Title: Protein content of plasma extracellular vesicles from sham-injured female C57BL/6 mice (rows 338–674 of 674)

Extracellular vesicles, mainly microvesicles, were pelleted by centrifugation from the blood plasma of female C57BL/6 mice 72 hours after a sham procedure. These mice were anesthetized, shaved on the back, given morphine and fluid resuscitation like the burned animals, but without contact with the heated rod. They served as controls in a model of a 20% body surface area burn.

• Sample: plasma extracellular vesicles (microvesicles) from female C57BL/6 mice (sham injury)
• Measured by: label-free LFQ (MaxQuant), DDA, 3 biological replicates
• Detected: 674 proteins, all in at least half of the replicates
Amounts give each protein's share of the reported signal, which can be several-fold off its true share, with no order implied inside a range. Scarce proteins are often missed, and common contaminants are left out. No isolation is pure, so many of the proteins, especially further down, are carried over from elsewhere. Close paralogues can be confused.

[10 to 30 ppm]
• Aadacl4fm1: usual location: membrane
• Abcg2: usual location: cell membrane and apical cell membrane
• Acat1: usual location: mitochondrion
• Acsl5: usual location: mitochondrion and endoplasmic reticulum
• Actn1: usual location: cytoplasm and cytoskeleton
• Adgrg1: usual location: cell membrane and secreted
• Adipoq: usual location: secreted
• Agps: usual location: peroxisome
• Agt: usual location: secreted
• Anpep: usual location: cell membrane
• Anxa11: usual location: cytoplasm and melanosome
• Anxa4: usual location: zymogen granule membrane
• Ap2a2: usual location: cell membrane and membrane
• Apcs: usual location: secreted
• Apod: usual location: secreted
• Arf1/Arf3: usual location: Golgi and synapse
• Arhgdia: usual location: cytoplasm
• Atp1a2: usual location: membrane and cell membrane
• Atp5pd: usual location: mitochondrion
• Atp5po: usual location: mitochondrion
• Atp6v0a1: usual location: cytoplasmic vesicle and clathrin-coated vesicle membrane
• Bcap31: usual location: endoplasmic reticulum
• Bpgm
• Bpifa2: usual location: secreted
• Bpifb9a: usual location: secreted
• C1s1: usual location: secreted and cell surface
• C8g: usual location: secreted and target cell membrane
• Capza2
• Capzb: usual location: cytoplasm and cytoskeleton
• Cavin1: usual location: membrane and caveola
• Cct2: usual location: cytoplasm
• Cct8: usual location: cytoplasm and cytoskeleton
• Cd151: usual location: cell membrane
• Cd44: usual location: cell membrane and cell projection
• Cdh13: usual location: cell membrane and cytoplasm
• Chmp4b: usual location: cytoplasm and cytosol
• Ckmt2: usual location: mitochondrion
• Clec11a: usual location: cytoplasm and secreted
• Clic1: usual location: nucleus and cytoplasm
• Clic4: usual location: cytoplasm and cytoskeleton
• Cltb: usual location: cytoplasmic vesicle membrane and membrane
• Cnn2
• Cox6c: usual location: mitochondrion
• Cpne1: usual location: nucleus and cytoplasm
• Cr1l: usual location: membrane
• Csrp1: usual location: nucleus
• Ctsb: usual location: lysosome and melanosome
• Ctse: usual location: endosome
• Cyb5b: usual location: mitochondrion
• Cyb5r3: usual location: endoplasmic reticulum and mitochondrion
• Cyfip1: usual location: cytoplasm and perinuclear region
• Daam1: usual location: cytoplasm and cytoskeleton
• Dpp4: usual location: secreted and cell membrane
• Eef1d: usual location: nucleus
• Eef2: usual location: cytoplasm and nucleus
• Eif5a/Eif5a2: usual location: cytoplasm and nucleus
• Epn1: usual location: cytoplasm and cell membrane
• Erp44: usual location: endoplasmic reticulum
• Esd: usual location: cytoplasm and cytoplasmic vesicle
• F11r: usual location: cell junction and tight junction
• Fam25a
• Far2: usual location: peroxisome
• Fmo5: usual location: microsome membrane and endoplasmic reticulum
• Ganab: usual location: endoplasmic reticulum and Golgi
• Gclm
• Gnas: usual location: cell membrane
• Gng12: usual location: cell membrane
• Gpd2: usual location: mitochondrion
• Gpx1: usual location: cytoplasm and mitochondrion
• Grn: usual location: secreted and lysosome
• Gypa: usual location: membrane
• H2-Ab1: usual location: membrane
• H3-3a/H3-5/H3c2/…: usual location: nucleus and chromosome
• Hamp: usual location: secreted
• Hsd17b11: usual location: endoplasmic reticulum and lipid droplet
• Ifitm3: usual location: cell membrane and late endosome membrane
• Igfals: usual location: secreted and extracellular space
• Ighv3-6
• Igkv12-41
• Igkv5-48
• Il1rap: usual location: cell membrane and secreted
• Irag1: usual location: membrane and cytoplasm
• Kel: usual location: cell membrane
• Lamp1: usual location: lysosome and endosome membrane
• Lbp: usual location: secreted and cytoplasmic granule membrane
• Lgals9: usual location: cytoplasm and nucleus
• Lims1: usual location: cell junction and focal adhesion
• Lman2: usual location: Golgi
• Lum: usual location: secreted and extracellular space
• Lyz2: usual location: secreted
• Mlec: usual location: endoplasmic reticulum
• Muc4: usual location: cell membrane and secreted
• Myl9: usual location: cytoplasm and cytoskeleton
• Obp1a: usual location: secreted
• P01630 Ig kappa chain V-II region 7S34.1
• P01636 Ig kappa chain V-V region MOPC 149
• P01649 Ig kappa chain V-V regions
• P01679 Ig kappa chain V-VI region J539
• P10404 MLV-related proviral Env polyprotein: usual location: virion membrane and cell membrane
• Pdia4: usual location: endoplasmic reticulum and melanosome
• Pdia6: usual location: endoplasmic reticulum and cell membrane
• Pecam1: usual location: cell membrane and membrane raft
• Pf4: usual location: secreted
• Pgam1
• Pgam2
• Pgk1: usual location: cytoplasm and cytosol
• Phb1: usual location: mitochondrion and nucleus
• Plvap: usual location: cell membrane and membrane
• Pold1: usual location: nucleus
• Prdx4: usual location: cytoplasm and endoplasmic reticulum
• Proc: usual location: secreted and Golgi
• Pros1: usual location: secreted
• Proz: usual location: secreted
• Prxl2a: usual location: cytoplasm and secreted
• Psma5: usual location: cytoplasm and nucleus
• Pttg1ip: usual location: cell membrane and cytoplasm
• Rab35: usual location: cell membrane and membrane
• Rap1a: usual location: cell membrane and cell junction
• Rap2b: usual location: recycling endosome membrane
• Rbp4: usual location: secreted
• Rhog: usual location: cell membrane
• Rpl13: usual location: cytoplasm
• Rpl27a: usual location: cytoplasm
• Rps4x: usual location: cytoplasm and nucleus
• Rrbp1: usual location: endoplasmic reticulum
• Rtn3: usual location: endoplasmic reticulum and Golgi
• S100a9: usual location: secreted and cytoplasm
• Sacm1l: usual location: endoplasmic reticulum and Golgi
• Scamp2: usual location: Golgi and recycling endosome membrane
• Sdha: usual location: mitochondrion
• Selenop: usual location: secreted
• Selp: usual location: cell membrane
• Serinc3: usual location: cell membrane and Golgi
• Serpind1
• Serpinf1: usual location: secreted and melanosome
• Serpinh1: usual location: endoplasmic reticulum
• Sh3bgrl3: usual location: cytoplasm and cytosol
• Slamf1: usual location: cell membrane
• Slc16a10: usual location: cell membrane and basolateral cell membrane
• Slc27a4: usual location: endoplasmic reticulum
• Slc43a1: usual location: cell membrane and apical cell membrane
• Slc44a1: usual location: cell membrane and mitochondrion
• Slc6a4: usual location: cell membrane and endomembrane system
• Sod1: usual location: cytoplasm and nucleus
• Spcs2: usual location: endoplasmic reticulum
• Sptlc1: usual location: endoplasmic reticulum
• Stt3a: usual location: endoplasmic reticulum
• Surf4: usual location: endoplasmic reticulum and Golgi
• Tecr: usual location: endoplasmic reticulum
• Thbs4: usual location: endoplasmic reticulum and sarcoplasmic reticulum
• Thy1: usual location: cell membrane
• Tkt
• Tm9sf2/Tm9sf4: usual location: endosome membrane and Golgi
• Tmem43: usual location: endoplasmic reticulum and nucleus
• Tmx1: usual location: endoplasmic reticulum and mitochondrion
• Tpm1: usual location: cytoplasm and cytoskeleton
• Tpm3: usual location: cytoplasm and cytoskeleton
• Tpp2: usual location: cytoplasm and nucleus
• Tubb2a/Tubb2b: usual location: cytoplasm and cytoskeleton
• Uba1: usual location: cytoplasm and mitochondrion
• Vamp3/Vamp2: usual location: early endosome membrane and recycling endosome membrane
• Vapb: usual location: endoplasmic reticulum
• Vdac2: usual location: mitochondrion and membrane
• Wasf2: usual location: cytoplasm and cytoskeleton
• Ywhab: usual location: cytoplasm and melanosome
• Ywhaq: usual location: cytoplasm

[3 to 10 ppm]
• A2m: usual location: secreted
• Abcb6: usual location: cell membrane and mitochondrion
• Abhd16a: usual location: membrane
• Aco2: usual location: mitochondrion
• Acsl1: usual location: mitochondrion and peroxisome
• Actn4: usual location: nucleus and cytoplasm
• Add1: usual location: cytoplasm and cytoskeleton
• Aldh1a1: usual location: cytoplasm and cytosol
• Ano6: usual location: cell membrane
• Apmap: usual location: membrane
• Atl3: usual location: endoplasmic reticulum
• Atp2b1/Atp2b2: usual location: cell membrane and basolateral cell membrane
• Atp5f1c: usual location: mitochondrion
• Atp5pb: usual location: mitochondrion
• Atp5pf: usual location: mitochondrion
• Atp6v0d1: usual location: membrane and lysosome
• Atp6v1a: usual location: cytoplasm and cytosol
• Atp8a1: usual location: cytoplasmic vesicle and secretory vesicle
• C9: usual location: secreted and target cell membrane
• Cct3: usual location: cytoplasm
• Cct5: usual location: cytoplasm and cytoskeleton
• Cct7: usual location: cytoplasm
• Cd226: usual location: cell membrane
• Cds2: usual location: endoplasmic reticulum
• Ckap4: usual location: endoplasmic reticulum and cell membrane
• Cldn13: usual location: cell junction and tight junction
• Clec3b: usual location: secreted
• Cnp: usual location: membrane and melanosome
• Cnpy2: usual location: endoplasmic reticulum
• Cpb2: usual location: secreted
• Creg1: usual location: secreted
• Ctsd: usual location: lysosome and melanosome
• Cyc1: usual location: mitochondrion
• Cyp2f2: usual location: endoplasmic reticulum and microsome membrane
• Dlst: usual location: mitochondrion and nucleus
• Dmtn: usual location: cytoplasm and cytosol
• Dnajb4: usual location: cytoplasm and cell membrane
• Dpysl2: usual location: cytoplasm and cytosol
• Dusp3: usual location: nucleus and cytoplasm
• Eef1g
• Efemp1: usual location: secreted and extracellular space
• Endod1: usual location: secreted
• Enpp3: usual location: cell membrane and apical cell membrane
• Entpd1: usual location: membrane and caveola
• Erlin2: usual location: endoplasmic reticulum
• Erp29: usual location: endoplasmic reticulum and melanosome
• Esyt1: usual location: endoplasmic reticulum and cell membrane
• Ezr: usual location: apical cell membrane and cell projection
• F2rl3: usual location: cell membrane
• Fbln1: usual location: secreted and extracellular space
• Fcn1: usual location: secreted and cell membrane
• Gdi1: usual location: cytoplasm and Golgi
• Gpx3: usual location: secreted
• Gstm1/Gstm7/Gstm2: usual location: cytoplasm
• Habp2: usual location: secreted
• Hsd17b4: usual location: peroxisome
• Hsp90aa1: usual location: nucleus and cytoplasm
• Ifnar2: usual location: cell membrane and secreted
• Igkv6-17
• Iqgap1: usual location: cell membrane and nucleus
• Lamp2: usual location: lysosome and endosome membrane
• Ly6c1/Ly6c2: usual location: cell membrane
• M6pr: usual location: lysosome
• Masp2: usual location: secreted
• Mbl1: usual location: secreted
• Mif: usual location: secreted and cytoplasm
• Mpig6b: usual location: cell membrane
• Mup6/Mup11/Mup18/…: usual location: secreted
• Myct1: usual location: nucleus
• Myo1c: usual location: cytoplasm and nucleus
• Napa: usual location: cell membrane
• Ndufa2: usual location: mitochondrion
• Nherf1: usual location: cytoplasm and apical cell membrane
• Nptn: usual location: cell membrane and postsynaptic density
• Oit3: usual location: nucleus
• P01790 Ig heavy chain V region M511
• P01820 Ig heavy chain V region PJ14
• Parvb: usual location: cell junction and focal adhesion
• Pcbp1: usual location: nucleus and cytoplasm
• Pdcd6: usual location: endoplasmic reticulum and cytoplasmic vesicle
• Pdlim1: usual location: cytoplasm and cytoskeleton
• Pgrmc1: usual location: microsome membrane and endoplasmic reticulum
• Plxna4: usual location: cell membrane
• Por: usual location: endoplasmic reticulum
• Ppif: usual location: mitochondrion
• Ppp1ca/Ppp1cc/Ppp1cb: usual location: cytoplasm and nucleus
• Ppp2r1a: usual location: cytoplasm and nucleus
• Prkcsh: usual location: endoplasmic reticulum
• Psma1: usual location: cytoplasm and nucleus
• Psma3: usual location: cytoplasm and nucleus
• Psmb6: usual location: cytoplasm and nucleus
• Rab18: usual location: endoplasmic reticulum and Golgi
• Rab21: usual location: endoplasmic reticulum and Golgi
• Ralb/Rala: usual location: cell membrane and midbody
• Rasgrp2/Pot1: usual location: cytoplasm and cytosol
• Rdh11: usual location: endoplasmic reticulum
• Retnlg: usual location: secreted
• Rgs10: usual location: cytoplasm and cytosol
• Rp2: usual location: cell membrane and cell projection
• Rpl28: usual location: cytoplasm
• Rpl4: usual location: cytoplasm
• Rpl6: usual location: cytoplasm and cytosol
• Rps3a: usual location: cytoplasm and nucleus
• Rps6: usual location: cytoplasm and nucleus
• Rps8: usual location: cytoplasm and membrane
• Scamp1: usual location: Golgi and recycling endosome membrane
• Scamp3: usual location: membrane
• Sec61a1/Sec61a2: usual location: endoplasmic reticulum
• Sec61b: usual location: endoplasmic reticulum
• Septin7: usual location: cytoplasm and chromosome
• Serpina10: usual location: secreted
• Serpinb1a: usual location: secreted and cytoplasm
• Sfxn1: usual location: mitochondrion
• Slc40a1: usual location: cell membrane and basolateral cell membrane
• Slc7a5: usual location: apical cell membrane and cell membrane
• Sod3: usual location: secreted and extracellular space
• Spp2: usual location: secreted
• Srl: usual location: sarcoplasmic reticulum lumen and sarcoplasmic reticulum membrane
• Ssr3: usual location: endoplasmic reticulum
• Stx4: usual location: cell membrane and cell projection
• Stxbp3: usual location: cytoplasm and cytosol
• Tapbp: usual location: endoplasmic reticulum
• Tollip: usual location: cytoplasm and endosome
• Tspan14: usual location: cell membrane
• Tufm: usual location: mitochondrion
• Ube2o: usual location: cytoplasm and nucleus
• Uqcrb: usual location: mitochondrion
• Uqcrc2: usual location: mitochondrion
• Vasp: usual location: cytoplasm and cytoskeleton
• Vat1: usual location: cytoplasm and mitochondrion
• Vdac3: usual location: mitochondrion and membrane

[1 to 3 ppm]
• Akap12: usual location: cytoplasm and cytoskeleton
• Aldh3a2: usual location: membrane and microsome membrane
• Alg5: usual location: endoplasmic reticulum
• Angptl3: usual location: secreted and cell projection
• Arpc1b: usual location: cytoplasm and cytoskeleton
• Arpc5: usual location: cytoplasm and cytoskeleton
• Atl2: usual location: endoplasmic reticulum
• Atp5mf: usual location: mitochondrion
• Atp6v1b2: usual location: apical cell membrane and melanosome
• Cct6a: usual location: cytoplasm
• Cd200: usual location: cell membrane
• Cs: usual location: mitochondrion
• Cycs: usual location: mitochondrion
• Far1: usual location: peroxisome
• Fkbp2: usual location: endoplasmic reticulum
• Glg1: usual location: cell membrane and Golgi
• Gna13: usual location: membrane and melanosome
• Gng11/Gngt2: usual location: cell membrane
• Gstp1: usual location: cytoplasm and mitochondrion
• Hgfac: usual location: secreted
• Ltf: usual location: secreted and cytoplasmic granule
• Mfsd2b: usual location: cell membrane
• Mmgt1: usual location: endoplasmic reticulum and Golgi
• Mpl: usual location: cell membrane and Golgi
• Mydgf: usual location: secreted and endoplasmic reticulum
• Ndufs6: usual location: mitochondrion
• Nsf: usual location: cytoplasm
• Nucb1: usual location: Golgi and cytoplasm
• Paics
• Pgrmc2: usual location: membrane and nucleus
• Pi16: usual location: secreted
• Psmf1: usual location: cytoplasm and endoplasmic reticulum
• Rps16: usual location: cytoplasm and nucleus
• Slc25a12: usual location: mitochondrion
• Stt3b: usual location: endoplasmic reticulum
• Svep1: usual location: secreted and nucleus
• Thsd4: usual location: secreted and extracellular space
• Tmx3: usual location: endoplasmic reticulum
• Vps28: usual location: cell membrane and late endosome membrane
• Yipf5: usual location: Golgi and cytoplasmic vesicle